# DNAJA1 – DnaJ homolog subfamily A member 1 in Homo sapiens (entries 1 to 240 of 1203)

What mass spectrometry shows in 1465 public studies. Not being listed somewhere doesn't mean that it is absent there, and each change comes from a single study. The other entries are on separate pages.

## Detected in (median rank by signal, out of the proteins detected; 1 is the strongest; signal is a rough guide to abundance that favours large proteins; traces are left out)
- OV81.2 cells: #100 of 7200 (1 study)
- vertebra bone marrow: #160 of 5400 (1 study)
- OV231 cells: #230 of 7200 (1 study)
- stem cell-derived cerebral organoids: #200 of 5600 (1 study)
- HCCLM3 cells: #220 of 5800 (1 study)
- cultured breast cell line: #250 of 6900 (1 study)
- lymphoma cell lines: #290 of 9100 (1 study)
- pelvis bone marrow: #240 of 5500 (1 study)
- 1321N1 cells: #350 of 11000 (1 study)
- HFFF2 cells (Homo sapiens with Human betaherpesvirus 5): #290 of 6800 (1 study)
- HUVEC-CS cells: #270 of 5900 (1 study)
- RS4;11 cells: #280 of 5800 (1 study)
- LM2 cells: #320 of 7400 (1 study)
- NB4 cells: #260 of 4900 (2 studies, 190 to 340)
- A549-ACE2 cells (Homo sapiens with Severe acute respiratory syndrome-related coronavirus): #290 of 5700 (1 study)
- HEK293T cells (Homo sapiens with Severe acute respiratory syndrome coronavirus 2): #280 of 5200 (1 study)
- C-28/I2 cells: #240 of 3800 (1 study)
- BLM cells: #350 of 7700 (1 study)
- stem cell-derived islets: #270 of 4700 (1 study)
- MNT-1 cells: #310 of 5800 (2 studies, 96 to 520)
- ML-2 cells: #310 of 5800 (1 study)
- SNU-C5 cells (Homo sapiens with Escherichia coli): #380 of 9100 (1 study)
- SNU-C5 cells: #360 of 8000 (1 study)
- head and neck squamous cell carcinoma tumor: #390 of 9200 (1 study)
- T-ALL cells: #290 of 4800 (2 studies, 250 to 330)
- A549-ACE2 cells (Homo sapiens with Severe acute respiratory syndrome coronavirus 2): #320 of 5700 (3 studies, 320 to 1300)
- A549-ACE2 cells: #330 of 5700 (3 studies, 310 to 1300)
- KM12L4a cells: #330 of 5600 (1 study)
- 293T cells (Homo sapiens with Severe acute respiratory syndrome coronavirus 2): #380 of 7600 (1 study)
- RKO cells: #320 of 5200 (9 studies, middle half 280 to 360)
- KG-1 cells: #350 of 6000 (1 study)
- Flp-In T-REx 293 cells: #420 of 8300 (1 study)
- A431/CCKBR cells: #270 of 3500 (1 study)
- KBM-7 cells: #400 of 7500 (1 study)
- MD55A3 cells: #410 of 7700 (1 study)
- PL-21 cells: #360 of 5700 (1 study)
- MM6 cells: #360 of 5900 (1 study)
- germinal vesicle oocytes: #360 of 6000 (1 study)
- T2 cells: #320 of 4700 (1 study)
- T-REx-293 cells: #410 of 7100 (2 studies, 390 to 420)
- SCaBER cells: #360 of 5400 (1 study)
- Jurkat cells: #360 of 5600 (19 studies, middle half 330 to 590)
- 92-1 cells: #260 of 2900 (1 study)
- OECM-1 cells: #400 of 6700 (1 study)
- A549-hACE2 cells (Homo sapiens with Severe acute respiratory syndrome coronavirus 2): #420 of 6700 (1 study)
- Mono-Mac-6 cells: #400 of 6000 (1 study)
- A549 cells (Homo sapiens with Simian adenovirus Y25 with Severe acute respiratory syndrome coronavirus 2): #410 of 6400 (1 study)
- pluripotent stem cell-derived neurons: #330 of 4100 (1 study)
- ERα-CALUX cells: #360 of 4700 (1 study)
- anterior lens capsule: #380 of 5500 (1 study)
- Flp-In 293 cells: #460 of 7700 (1 study)
- EOL-1 cells: #410 of 5900 (1 study)
- SCC13 cells: #350 of 4400 (1 study)
- SNU-423 cells: #430 of 6600 (1 study)
- RC-K8 cells: #470 of 7800 (1 study)
- NCI-H1650 cells: #310 of 3300 (1 study)
- HCT116 cells: #380 of 5100 (34 studies, middle half 290 to 640)
- AGS cells: #390 of 5300 (3 studies, 390 to 730)
- SET-2 cells: #410 of 5900 (1 study)
- 2-cell embryo: #420 of 6100 (1 study)
- UT-7 cells: #420 of 5900 (1 study)
- A549-hACE2 cells: #440 of 6700 (1 study)
- SK-MEL-147 cells: #480 of 8000 (1 study)
- Huh7 cells (Homo sapiens with SARS coronavirus): #440 of 6500 (1 study)
- ovarian clear cell carcinoma cells: #430 of 6100 (1 study)
- SKM-1 cells: #430 of 6000 (1 study)
- hCMEC/D3 cells: #410 of 5500 (2 studies, 290 to 530)
- Hep3B2.1-7 cells: #450 of 6600 (1 study)
- HAP1 cells: #470 of 7000 (12 studies, middle half 390 to 640)
- bladder cancer cell lines: #390 of 4900 (1 study)
- GP2d cells: #440 of 6200 (1 study)
- PLB-985 cells: #440 of 5900 (1 study)
- fibroblasts (Homo sapiens with Human betaherpesvirus 5): #470 of 6900 (1 study)
- 293T cells: #420 of 5400 (2 studies, 380 to 460)
- U1 cells (Homo sapiens with Human immunodeficiency virus 1): #460 of 6400 (1 study)
- DAOY cells: #450 of 5900 (2 studies, 160 to 730)
- OCI-Ly1 cells: #520 of 7900 (1 study)
- premotor cortex: #350 of 3700 (1 study)
- OVCAR-3 cells: #500 of 7300 (3 studies, 370 to 750)
- A549 cells (Homo sapiens with Influenza A virus): #490 of 7100 (4 studies, 310 to 760)
- WM-266-4 cells: #290 of 2500 (1 study)
- CCRF-CEM cells: #360 of 3600 (1 study)
- HEK293A cells: #390 of 4400 (1 study)
- BeWo b30 cells: #380 of 4000 (1 study)
- RD cells (Homo sapiens with Enterovirus A71): #300 of 2600 (1 study)
- Patu-T cells: #320 of 2800 (1 study)
- LM3 cells: #440 of 5300 (1 study)
- OVCAR-8 cells: #470 of 6000 (3 studies, 280 to 530)
- H1299 cells: #520 of 7300 (3 studies, 500 to 1000)
- luminal progenitor cells: #460 of 5800 (1 study)
- N/TERT keratinocytes: #420 of 4700 (1 study)
- A549 cells (Homo sapiens with Human adenovirus C serotype 5): #460 of 5600 (1 study)
- glioma stem cells: #510 of 7000 (3 studies, 330 to 650)
- SIG-M5 cells: #470 of 5800 (1 study)
- MDA-MB-436 cells: #250 of 1600 (1 study)
- SK-MEL-239 cells: #420 of 4700 (1 study)
- Kasumi-1 cells: #410 of 4500 (3 studies, 410 to 1300)
- KG-1a cells: #480 of 6000 (1 study)
- SD-1 cells: #470 of 5700 (1 study)
- UM-UC-3 cells: #400 of 4100 (2 studies, 390 to 410)
- OCI-AML5 cells: #480 of 5900 (1 study)
- neural stem cells: #580 of 8400 (2 studies, 500 to 660)
- A549 cells: #500 of 6200 (32 studies, middle half 330 to 690)
- cancer cell lines: #530 of 6900 (2 studies, 380 to 670)
- 1BR3-hTERT cells: #540 of 7400 (1 study)
- muscle-tendon tissue: #350 of 3000 (1 study)
- astrocytes (Homo sapiens with Severe acute respiratory syndrome coronavirus 2): #480 of 5600 (1 study)
- astrocytes (Homo sapiens with Human immunodeficiency virus 1 with Severe acute respiratory syndrome coronavirus 2): #480 of 5600 (1 study)
- induced pluripotent stem cells: #530 of 7000 (20 studies, middle half 480 to 770)
- limbal epithelial stem cells: #410 of 4100 (1 study)
- skull bone marrow: #420 of 4300 (1 study)
- PEO1 cells: #510 of 6300 (1 study)
- JeKo-1 cells: #480 of 5500 (1 study)
- hTERT RPE-1 cells: #550 of 7100 (3 studies, 420 to 610)
- A549 cells (Homo sapiens with Influenza B virus): #480 of 5300 (1 study)
- LS1034 cells: #580 of 7900 (1 study)
- SKOV3-IP1 cells: #520 of 6300 (1 study)
- SK-N-BE(2) cells (Homo sapiens with Human alphaherpesvirus 3): #500 of 5600 (1 study)
- RPE1 cells: #370 of 3000 (5 studies, 180 to 1500)
- WPMY-1 cells: #370 of 3100 (1 study)
- THP-1 cells (Homo sapiens with Semliki Forest virus): #470 of 4900 (1 study)
- U2OS cells: #470 of 4800 (20 studies, middle half 320 to 710)
- embryoid bodies: #580 of 7200 (1 study)
- OSU-CLL cells: #200 of 840 (1 study)
- iPSC-derived neural cells: #620 of 8300 (1 study)
- SW620 cells: #490 of 5000 (6 studies, 83 to 1200)
- HT-1080 cells: #490 of 5000 (5 studies, 180 to 580)
- OCI-AML3 cells: #440 of 4100 (3 studies, 370 to 630)
- 143B cells: #470 of 4500 (1 study)
- SEM cells: #630 of 8100 (1 study)
- Huh1 cells: #540 of 5900 (2 studies, 470 to 600)
- A375 cells: #530 of 5800 (15 studies, middle half 350 to 830)
- AC16 cells: #570 of 6500 (2 studies, 470 to 660)
- AC16 cells (Homo sapiens with Severe acute respiratory syndrome coronavirus 2): #470 of 4400 (1 study)
- MOLM-13 cells: #490 of 4800 (4 studies, 360 to 930)
- iPSC-derived myoblasts: #540 of 5700 (1 study)
- NBL-S cells: #440 of 3900 (1 study)
- SW480 cells: #570 of 6500 (9 studies, middle half 470 to 1000)
- HEK293 Flp-In cells: #660 of 8400 (1 study)
- A-498 cells: #520 of 5300 (2 studies, 410 to 640)
- A431 cells: #560 of 6200 (4 studies, 510 to 890)
- A375R cells: #540 of 5600 (1 study)
- trophectoderm-like cells: #670 of 8600 (1 study)
- QBI-293 cells: #610 of 7000 (1 study)
- Ramos cells: #490 of 4500 (5 studies, 380 to 560)
- iPSC-derived neuronal cells: #640 of 7600 (1 study)
- SCC61 cells: #420 of 3300 (1 study)
- HEL92.1.7 cells: #560 of 5800 (1 study)
- A549 cells (Homo sapiens with Severe acute respiratory syndrome coronavirus 2): #470 of 4100 (4 studies, 300 to 620)
- JJN-3 cells: #680 of 8400 (1 study)
- GSC456 glioblastoma stem cells: #620 of 7000 (1 study)
- HEK293T cells: #510 of 4700 (50 studies, middle half 320 to 720)
- MelJuSo cells: #520 of 5000 (2 studies, 240 to 810)
- fibroblasts (Homo sapiens with human cytomegalovirus): #600 of 6600 (1 study)
- HPB-ALL cells: #420 of 3200 (1 study)
- PEER cells: #440 of 3400 (1 study)
- NT2-D1 cells: #520 of 4800 (1 study)
- A673 cells: #580 of 5900 (2 studies, 450 to 720)
- H9 embryonic stem cells: #510 of 4600 (1 study)
- SH-SY5Y cells: #640 of 7100 (16 studies, middle half 540 to 860)
- A1847 cells: #500 of 4400 (1 study)
- IMR-32 cells: #430 of 3200 (1 study)
- MOLT-16 cells: #440 of 3400 (1 study)
- BE(2)-C cells: #570 of 5400 (2 studies, 550 to 580)
- NCH82 cells: #390 of 2600 (1 study)
- blastocyst: #590 of 5800 (1 study)
- Huh7 cells (Homo sapiens with Poliovirus): #330 of 1800 (1 study)
- U251 cells: #570 of 5400 (3 studies, 320 to 580)
- colon cancer cells: #610 of 6100 (1 study)
- dermal microvascular endothelial cells: #640 of 6700 (2 studies, 530 to 740)
- metastatic tumor: #360 of 2100 (1 study)
- Huh7 cells (Homo sapiens with Severe acute respiratory syndrome coronavirus 2): #600 of 5900 (2 studies, 500 to 710)
- SK-N-SH cells: #450 of 3300 (1 study)
- KARPAS-45 cells: #460 of 3400 (1 study)
- Merkel cell carcinoma xenograft tumor (Homo sapiens with Mus musculus): #820 of 11000 (1 study)
- P12-ICHIKAWA cells: #460 of 3300 (1 study)
- mammary epithelial and breast cancer cell lines: #520 of 4300 (1 study)
- Huh7 cells: #650 of 6500 (14 studies, middle half 460 to 760)
- double-positive cells: #610 of 5800 (1 study)
- RD cells: #710 of 7700 (2 studies, 650 to 760)
- NALM-6 cells: #730 of 8100 (1 study)
- K562 cells: #620 of 5900 (23 studies, middle half 410 to 1100)
- neural progenitor cells: #610 of 5700 (5 studies, 470 to 690)
- LS174T cells: #560 of 4700 (2 studies, 480 to 630)
- neurons: #620 of 5800 (1 study)
- U937 cells: #600 of 5400 (6 studies, 490 to 2200)
- HT-29 cells: #690 of 7100 (6 studies, 300 to 1100)
- LOUCY cells: #490 of 3600 (1 study)
- THP-1 cells (Homo sapiens with Mycobacterium marinum): #450 of 3100 (1 study)
- LN-18 cells: #390 of 2300 (1 study)
- pancreatic cancer cells: #650 of 6300 (3 studies, 210 to 1300)
- Panc-1 cells: #620 of 5600 (8 studies, middle half 480 to 740)
- MKN45 cells: #410 of 2400 (1 study)
- SW480 and SW620 cells: #510 of 3700 (1 study)
- pericytes (Homo sapiens with Human immunodeficiency virus 1 with Severe acute respiratory syndrome coronavirus 2): #680 of 6500 (1 study)
- Ewing sarcoma xenograft tumors (Homo sapiens with Mus musculus): #630 of 5600 (1 study)
- ALL-SIL cells: #490 of 3300 (1 study)
- cerebral organoids: #620 of 5400 (9 studies, middle half 500 to 740)
- MO3.13 cells: #380 of 2000 (3 studies, 280 to 410)
- urothelial tumoroids: #530 of 3800 (1 study)
- SK-N-SH cells (Homo sapiens with West Nile virus): #480 of 3200 (1 study)
- prostate cancer organoids: #720 of 7100 (1 study)
- LN-229 cells: #460 of 2900 (1 study)
- NT2 cells: #680 of 6100 (2 studies, 610 to 750)
- SU-DIPGXIII cells: #450 of 2600 (1 study)
- SK-N-BE(2) cells: #710 of 6600 (2 studies)
- SaOS-2 cells: #640 of 5400 (2 studies, 280 to 1000)
- pericytes: #710 of 6500 (1 study)
- ECRF24 cells: #510 of 3300 (1 study)
- pluripotent stem cells: #670 of 5600 (1 study)
- iPSC-derived cortical neurons: #660 of 5500 (2 studies, 630 to 680)
- GAMG cells: #740 of 7000 (2 studies, 660 to 830)
- MEL202 R625G-DEG cells: #800 of 7900 (1 study)
- RPMI-8226 cells: #630 of 4900 (3 studies, 500 to 1400)
- telencephalic organoids: #690 of 5900 (1 study)
- K029A cells: #740 of 6600 (1 study)
- cortical organoids: #630 of 4800 (5 studies, 420 to 1200)
- TEX cells: #750 of 6800 (1 study)
- naive pluripotent stem cells: #600 of 4300 (1 study)
- BPH1 cells: #360 of 1600 (1 study)
- C1R cells: #430 of 2200 (1 study)
- U-87 MG cells: #660 of 5200 (4 studies, 320 to 1000)
- oocytes: #400 of 1900 (1 study)
- MDA-MB-231-LM2 cells: #690 of 5600 (1 study)
- neuroblastoma cells: #480 of 2700 (2 studies, 370 to 590)
- H4 neuroglioma cells: #550 of 3500 (1 study)
- HEK293 cells: #680 of 5400 (53 studies, middle half 440 to 930)
- HFE145 cells: #450 of 2400 (1 study)
- PC-3 and PC-3M cells: #480 of 2600 (1 study)
- gastric cancer cell lines: #810 of 7500 (1 study)
- pelvis: #690 of 5400 (1 study)
- EGI-1 cells: #710 of 5800 (1 study)
- MDA-MB-231 cells: #610 of 4100 (40 studies, middle half 510 to 780)
- cultured cancer cells: #860 of 8300 (1 study)
- ME-1 cells: #720 of 5800 (1 study)
- LS180 cells: #990 of 11000 (1 study)
- MIA PaCa-2 cells: #680 of 5100 (13 studies, middle half 400 to 910)
- brain organoids (Homo sapiens with Oropouche virus): #690 of 5200 (1 study)
- SUM159PT cells: #710 of 5600 (6 studies, 540 to 1200)
- hematopoietic stem cells: #560 of 3500 (1 study)